Title: Sus scrofa COG5 – Conserved oligomeric Golgi complex subunit 5

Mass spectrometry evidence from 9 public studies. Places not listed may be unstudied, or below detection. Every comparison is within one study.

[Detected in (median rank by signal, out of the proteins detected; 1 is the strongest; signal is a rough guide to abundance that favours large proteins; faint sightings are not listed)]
* pituitary gland | no. 1900 of 6400 (1 study)
* heart left ventricle | no. 1500 of 3500 (1 study)
* pancreatic ductal organoids | no. 2800 of 8300 (1 study)
* proximal colon | no. 1900 of 3500 (1 study)
* pancreas | no. 2700 of 6500 (2 studies, 2400 to 3000)
* anterior pituitary cells | no. 2800 of 6400 (1 study)
* liver | no. 2800 of 5600 (1 study)
* cecum | no. 2200 of 3500 (1 study)
* stomach pylorus | no. 2100 of 3000 (1 study)
* lung | no. 3100 of 6100 (1 study)